# Mycolicibacterium smegmatis Membrane transport ATPase (MSMEG_4250)

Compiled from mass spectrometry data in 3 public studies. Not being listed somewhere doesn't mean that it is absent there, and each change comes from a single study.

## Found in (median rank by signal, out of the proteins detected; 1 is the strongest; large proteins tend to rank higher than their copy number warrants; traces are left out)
  cultured cells | rank 2200 of 3600 (3 studies, 1800 to 2500)

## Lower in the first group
  ΔaltRP deletion vs ΔaltRP complemented with the altRP operon, zinc-limited [cell lysates of Mycolicibacterium smegmatis mc2155 cultured in Sauton's medium without zinc supplementation]: 2.5x (n=5)
  ΔaltRP deletion vs ΔaltRP complemented with the altRP operon, zinc-limited [ribosomes purified by sucrose cushion from Mycolicibacterium smegmatis mc2155 cultured in Sauton's medium without zinc supplementation]: 3.1x (n=5)